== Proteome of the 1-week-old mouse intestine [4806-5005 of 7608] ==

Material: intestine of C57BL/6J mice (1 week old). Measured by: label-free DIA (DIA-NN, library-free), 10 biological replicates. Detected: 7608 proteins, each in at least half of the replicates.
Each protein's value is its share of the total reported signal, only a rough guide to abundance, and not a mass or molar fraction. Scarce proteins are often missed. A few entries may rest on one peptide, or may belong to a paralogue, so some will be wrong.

4806. Prolyl 3-hydroxylase 3 (P3h3)	10 ppm
4807. Condensin-2 complex subunit H2 (Ncaph2)	10 ppm
4808. Cullin-3 (Cul3)	10 ppm
4809. N(6)-adenosine-methyltransferase catalytic subunit METTL3 (Mettl3)	10 ppm, detected in 9 of 10
4810. Protein KTI12 homolog (Kti12)	10 ppm
4811. Allograft inflammatory factor 1-like (Aif1l)	10 ppm
4812. DnaJ homolog subfamily A member 4 (Dnaja4)	10 ppm, detected in 6 of 10
4813. Wings apart-like protein homolog (Wapl)	10 ppm
4814. Lipid droplet-regulating VLDL assembly factor AUP1 (Aup1)	10 ppm
4815. Claudin domain-containing protein 1 (Cldnd1)	10 ppm
4816. SAM and SH3 domain-containing protein 3 (Sash3)	10 ppm
4817. Ras association domain-containing protein 2 (Rassf2)	10 ppm
4818. Rab3 GTPase-activating protein non-catalytic subunit (Rab3gap2)	10 ppm, detected in 9 of 10
4819. Replication factor C subunit 1 (Rfc1)	10 ppm
4820. Negative elongation factor B (Nelfb)	10 ppm
4821. Unconventional myosin-IXb (Myo9b)	10 ppm
4822. HIRA-interacting protein 3 (Hirip3)	10 ppm
4823. Alanine--tRNA ligase, mitochondrial (Aars2)	10 ppm, detected in 8 of 10
4824. Large ribosomal subunit protein bL27m (Mrpl27)	10 ppm
4825. Phosphatidylinositol 4-kinase type 2-alpha (Pi4k2a)	10 ppm
4826. Importin-9 (Ipo9)	10 ppm
4827. Twisted gastrulation protein homolog 1 (Twsg1)	10 ppm
4828. E3 ubiquitin-protein ligase KCMF1 (Kcmf1)	10 ppm
4829. Putative Polycomb group protein ASXL2 (Asxl2)	10 ppm
4830. MAP3K12-binding inhibitory protein 1 (Mbip)	10 ppm
4831. Cohesin subunit SA-2 (Stag2)	10 ppm
4832. Dual specificity mitogen-activated protein kinase kinase 3 (Map2k3)	10 ppm, detected in 7 of 10
4833. General transcription factor IIIC, polypeptide 3 (Gtf3c3)	10 ppm
4834. Breakpoint cluster region protein (Bcr)	10 ppm
4835. 5'-3' exoribonuclease 1 (Xrn1)	10 ppm
4836. DNA mismatch repair protein Msh2 (Msh2)	10 ppm
4837. Immunoglobulin kappa variable 3-7 (Igkv3-7)	10 ppm
4838. Inter-alpha-trypsin inhibitor heavy chain H1 (Itih1)	10 ppm
4839. Receptor-type tyrosine-protein phosphatase F (Ptprf)	10 ppm
4840. Polypeptide N-acetylgalactosaminyltransferase 11 (Galnt11)	10 ppm, detected in 5 of 10
4841. Stathmin-3 (Stmn3)	10 ppm, detected in 6 of 10
4842. Vacuolar protein sorting-associated protein 26C (Vps26c)	10 ppm, detected in 8 of 10
4843. Serpin I2 (Serpini2)	10 ppm, detected in 7 of 10
4844. Tubulin-specific chaperone E (Tbce)	10 ppm
4845. Receptor tyrosine-protein kinase erbB-2 (Erbb2)	10 ppm
4846. Mediator of RNA polymerase II transcription subunit 22 (Med22)	10 ppm
4847. DISP complex protein LRCH3 (Lrch3)	10 ppm
4848. WD repeat-containing protein 91 (Wdr91)	10 ppm
4849. Signal peptidase complex subunit 1 (Spcs1)	10 ppm, detected in 9 of 10
4850. Peptidyl-prolyl cis-trans isomerase-like 3 (Ppil3)	10 ppm
4851. Serine hydrolase-like protein (Serhl)	10 ppm
4852. G patch domain-containing protein 8 (Gpatch8)	10 ppm
4853. 5'-AMP-activated protein kinase subunit gamma-2 (Prkag2)	10 ppm, detected in 9 of 10
4854. Sex comb on midleg-like protein 4 (Scml4)	10 ppm
4855. Rab3 GTPase-activating protein catalytic subunit (Rab3gap1)	10 ppm
4856. Zinc finger C3HC-type protein 1 (Zc3hc1)	10 ppm
4857. Arylsulfatase G (Arsg)	10 ppm
4858. Presenilin-associated rhomboid-like protein, mitochondrial (Parl)	10 ppm, detected in 6 of 10
4859. Prolactin-induced protein (Sval1)	10 ppm, detected in 6 of 10
4860. Signal transducer and transcription activator 6 (Stat6)	10 ppm
4861. Nischarin (Nisch)	10 ppm
4862. Angiogenin-4 (Ang4)	10 ppm
4863. RNA-binding motif, single-stranded-interacting protein 3 (Rbms3)	10 ppm
4864. Remodeling and spacing factor 1 (Rsf1)	10 ppm
4865. Vacuolar protein sorting-associated protein 18 homolog (Vps18)	10 ppm
4866. Dysferlin (Dysf)	10 ppm
4867. Aromatic-L-amino-acid decarboxylase (Ddc)	10 ppm, detected in 9 of 10
4868. Nectin-3 (Nectin3)	10 ppm
4869. Deoxyguanosine kinase, mitochondrial (Dguok)	10 ppm, detected in 9 of 10
4870. Protein lin-7 homolog A (Lin7a)	10 ppm, detected in 8 of 10
4871. WD repeat-containing protein 70 (Wdr70)	9.9 ppm, detected in 9 of 10
4872. Stabilin-1 (Stab1)	9.9 ppm
4873. Receptor expression-enhancing protein 3 (Reep3)	9.9 ppm
4874. Exocyst complex component 5 (Exoc5)	9.9 ppm
4875. Probable RNA-binding protein EIF1AD (Eif1ad)	9.9 ppm
4876. Inositol 1,4,5-trisphosphate-gated calcium channel ITPR2 (Itpr2)	9.9 ppm, detected in 9 of 10
4877. CDC42 small effector protein 1 (Cdc42se1)	9.9 ppm
4878. Nuclear envelope pore membrane protein POM 121 (Pom121)	9.9 ppm
4879. Band 4.1-like protein 5 (Epb41l5)	9.9 ppm, detected in 9 of 10
4880. F-BAR and double SH3 domains protein 2 (Fchsd2)	9.9 ppm
4881. Phosphatase and actin regulator (Phactr2)	9.9 ppm
4882. RNA-binding protein with multiple splicing 2 (Rbpms2)	9.9 ppm
4883. Mitochondrial import inner membrane translocase subunit Tim21 (Timm21)	9.9 ppm
4884. DEP domain-containing protein 7 (Depdc7)	9.9 ppm
4885. DDB1- and CUL4-associated factor 8 (Dcaf8)	9.9 ppm
4886. Protein FAM98A (Fam98a)	9.9 ppm
4887. Actin-related protein 10 (Actr10)	9.8 ppm, detected in 9 of 10
4888. Gasdermin-E (Gsdme)	9.8 ppm, detected in 9 of 10
4889. Abl interactor 2 (Abi2)	9.8 ppm
4890. Integrin alpha-7 (Itga7)	9.8 ppm
4891. Coiled-coil domain-containing protein 91 (Ccdc91)	9.8 ppm
4892. Cyclin-dependent kinase 1 (Cdk1)	9.8 ppm
4893. Gem-associated protein 2 (Gemin2)	9.8 ppm
4894. Poly(A) polymerase alpha (Papola)	9.8 ppm
4895. Ubiquitin-conjugating enzyme E2 E3 (Ube2e3)	9.8 ppm
4896. PH-interacting protein (Phip)	9.8 ppm
4897. Mitochondrial Rho GTPase 2 (Rhot2)	9.8 ppm, detected in 7 of 10
4898. RISC-loading complex subunit TARBP2 (Tarbp2)	9.7 ppm
4899. Plexin-A1 (Plxna1)	9.7 ppm
4900. Gamma-taxilin (Txlng)	9.7 ppm
4901. Secreted frizzled-related protein 3 (Frzb)	9.7 ppm
4902. Predicted gene 12394 (Gm12394)	9.7 ppm
4903. Sigma non-opioid intracellular receptor 1 (Sigmar1)	9.7 ppm, detected in 8 of 10
4904. Coiled-coil domain-containing protein 134 (Ccdc134)	9.7 ppm
4905. General transcription factor 3C polypeptide 2 (Gtf3c2)	9.7 ppm
4906. Transmembrane protein 263 (Tmem263)	9.7 ppm
4907. Inter-alpha-trypsin inhibitor heavy chain H2 (Itih2)	9.7 ppm
4908. Nuclear receptor corepressor 2 (Ncor2)	9.7 ppm
4909. Adhesion G-protein coupled receptor G1 (Adgrg1)	9.7 ppm
4910. Rho GTPase-activating protein 27 (Arhgap27)	9.7 ppm
4911. Casein kinase II subunit alpha' (Csnk2a2)	9.7 ppm, detected in 8 of 10
4912. EARP and GARP complex-interacting protein 1 (Eipr1)	9.7 ppm
4913. pre-rRNA 2'-O-ribose RNA methyltransferase FTSJ3 (Ftsj3)	9.7 ppm
4914. Large ribosomal subunit protein bL21m (Mrpl21)	9.7 ppm, detected in 9 of 10
4915. CUE domain-containing protein 2 (Cuedc2)	9.7 ppm
4916. Mediator of RNA polymerase II transcription subunit 8 (Med8)	9.7 ppm
4917. Cleavage stimulation factor subunit 1 (Cstf1)	9.7 ppm
4918. Zinc finger ZZ-type and EF-hand domain-containing protein 1 (Zzef1)	9.7 ppm
4919. DDB1- and CUL4-associated factor 12 (Dcaf12)	9.7 ppm
4920. Transmembrane channel-like protein 5 (Tmc5)	9.6 ppm
4921. AT-rich interactive domain-containing protein 2 (Arid2)	9.6 ppm
4922. Neuropilin-2 (Nrp2)	9.6 ppm
4923. G-protein-signaling modulator 3 (Gpsm3)	9.6 ppm, detected in 7 of 10
4924. 26S proteasome non-ATPase regulatory subunit 10 (Psmd10)	9.6 ppm
4925. Protein Aster-B (Gramd1b)	9.6 ppm
4926. Protein mono-ADP-ribosyltransferase PARP3 (Parp3)	9.6 ppm
4927. Polynucleotide 5'-hydroxyl-kinase NOL9 (Nol9)	9.6 ppm, detected in 8 of 10
4928. Cytochrome P450 2C50 (Cyp2c50)	9.6 ppm, detected in 5 of 10
4929. Tapasin-related protein (Tapbpl)	9.6 ppm, detected in 8 of 10
4930. Beta-1,4 N-acetylgalactosaminyltransferase 1 (B4galnt1)	9.6 ppm
4931. Cytokine receptor-like factor 3 (Crlf3)	9.6 ppm
4932. Myosin light chain 6B (Myl6b)	9.6 ppm, detected in 9 of 10
4933. MIF4G domain-containing protein (Mif4gd)	9.6 ppm
4934. Cilia- and flagella-associated protein 36 (Cfap36)	9.6 ppm
4935. E3 ubiquitin-protein ligase UHRF1 (Uhrf1)	9.6 ppm
4936. Cytosolic iron-sulfur assembly component 3 (Ciao3)	9.6 ppm
4937. Ras-related protein Rab-3B (Rab3b)	9.6 ppm, detected in 8 of 10
4938. Zinc finger protein 503 (Znf503)	9.6 ppm, detected in 9 of 10
4939. Symplekin (Sympk)	9.6 ppm
4940. Rootletin (Crocc)	9.6 ppm
4941. Syntenin-1 (Sdcbp)	9.5 ppm
4942. Heparin cofactor 2 (Serpind1)	9.5 ppm
4943. Dynamin-binding protein (Dnmbp)	9.5 ppm
4944. LRAT domain-containing 1 (Lratd2)	9.5 ppm
4945. SH3 and PX domain-containing protein 2A (Sh3pxd2a)	9.5 ppm
4946. Snf2-related CREBBP activator protein (Srcap)	9.5 ppm, detected in 9 of 10
4947. Transcription factor GATA-6 (Gata6)	9.5 ppm
4948. AP-3 complex subunit sigma-1 (Ap3s1)	9.5 ppm
4949. Ubiquitin-associated domain-containing protein 2 (Ubac2)	9.5 ppm
4950. Mannosyl-oligosaccharide 1,2-alpha-mannosidase IB (Man1a2)	9.5 ppm
4951. Cysteine desulfurase (Nfs1)	9.5 ppm
4952. Claudin-2 (Cldn2)	9.5 ppm, detected in 9 of 10
4953. Lysophosphatidylserine lipase ABHD12 (Abhd12)	9.5 ppm
4954. Methylcrotonoyl-CoA carboxylase beta chain, mitochondrial (Mccc2)	9.5 ppm
4955. Phosphatidate phosphatase LPIN2 (Lpin2)	9.5 ppm, detected in 9 of 10
4956. Pescadillo homolog (Pes1)	9.5 ppm, detected in 9 of 10
4957. GTPase IMAP family member GIMD1 (Gimd1)	9.5 ppm
4958. Prolyl 4-hydroxylase subunit alpha-2 (P4ha2)	9.5 ppm
4959. Transmembrane protein 94 (Tmem94)	9.5 ppm
4960. Coiled-coil domain-containing protein 85C (Ccdc85c)	9.5 ppm
4961. RNA 3'-terminal phosphate cyclase (RtcA)	9.5 ppm
4962. Receptor-binding cancer antigen expressed on SiSo cells (Ebag9)	9.5 ppm
4963. Intraflagellar transport protein 20 homolog (Ift20)	9.5 ppm
4964. Bifunctional polynucleotide phosphatase/kinase (Pnkp)	9.5 ppm
4965. Large ribosomal subunit protein uL24m (Mrpl24)	9.5 ppm
4966. Protein ARK2N (Ark2n)	9.5 ppm
4967. Optic atrophy 3 protein homolog (Opa3)	9.5 ppm, detected in 9 of 10
4968. ATP-dependent RNA helicase DDX3Y (Ddx3y)	9.4 ppm, detected in 7 of 10
4969. Protein kinase C beta type (Prkcb)	9.4 ppm
4970. Ran-binding protein 9 (Ranbp9)	9.4 ppm
4971. 6-phosphofructo-2-kinase/fructose-2,6-bisphosphatase 1 (Pfkfb1)	9.4 ppm, detected in 9 of 10
4972. Male-enhanced antigen 1 (Mea1)	9.4 ppm
4973. Glutamate receptor ionotropic, kainate 2 (Grik2)	9.4 ppm, detected in 9 of 10
4974. Mannose-6-phosphate isomerase (Mpi)	9.4 ppm
4975. Katanin p60 ATPase-containing subunit A-like 1 (Katnal1)	9.4 ppm
4976. Interferon-induced transmembrane protein 1 (Ifitm1)	9.4 ppm
4977. Zinc finger MYM-type protein 4 (Zmym4)	9.4 ppm
4978. Alpha-1,3-mannosyl-glycoprotein 4-beta-N-acetylglucosaminyltransferase A (Mgat4a)	9.4 ppm
4979. Gamma-tubulin complex component 3 (Tubgcp3)	9.4 ppm, detected in 9 of 10
4980. Quinone oxidoreductase-like protein 1 (Cryzl1)	9.4 ppm, detected in 9 of 10
4981. Homeobox protein CDX-2 (Cdx2)	9.4 ppm, detected in 9 of 10
4982. Pleckstrin homology domain-containing family J member 1 (Plekhj1)	9.4 ppm
4983. Succinate dehydrogenase assembly factor 4, mitochondrial (Sdhaf4)	9.4 ppm
4984. Cytosolic endo-beta-N-acetylglucosaminidase (Engase)	9.4 ppm, detected in 8 of 10
4985. H(+)/Cl(-) exchange transporter 5 (Clcn5)	9.4 ppm, detected in 6 of 10
4986. DCN1-like protein 3 (Dcun1d3)	9.4 ppm
4987. EH domain-containing protein 3 (Ehd3)	9.4 ppm, detected in 9 of 10
4988. Histone-lysine N-methyltransferase SETD1A (Setd1a)	9.4 ppm
4989. Alpha-methylacyl-CoA racemase (Amacr)	9.4 ppm, detected in 9 of 10
4990. Serine/threonine-protein kinase 38 (Stk38)	9.3 ppm
4991. Lymphocyte cytosolic protein 2 (Lcp2)	9.3 ppm
4992. Sodium/myo-inositol cotransporter 2 (Slc5a11)	9.3 ppm, detected in 9 of 10
4993. Scavenger receptor class F member 2 (Scarf2)	9.3 ppm
4994. 3-hydroxyisobutyryl-CoA hydrolase, mitochondrial (Hibch)	9.3 ppm
4995. DNA replication complex GINS protein SLD5 (Gins4)	9.3 ppm
4996. Complex III assembly factor LYRM7 (Lyrm7)	9.3 ppm
4997. Ras-specific guanine nucleotide-releasing factor RalGPS1 (Ralgps1)	9.3 ppm
4998. DNA polymerase alpha catalytic subunit (Pola1)	9.3 ppm
4999. Striatin-interacting protein 1 (Strip1)	9.3 ppm, detected in 9 of 10
5000. Renin receptor (Atp6ap2)	9.3 ppm
5001. Transcription intermediary factor 1-alpha (Trim24)	9.3 ppm
5002. Equilibrative nucleoside transporter 1 (Slc29a1)	9.3 ppm
5003. Protein-lysine 6-oxidase (Lox)	9.3 ppm
5004. Cyclin-K (Ccnk)	9.3 ppm, detected in 8 of 10
5005. Poly(A)-specific ribonuclease PARN (Parn)	9.3 ppm, detected in 9 of 10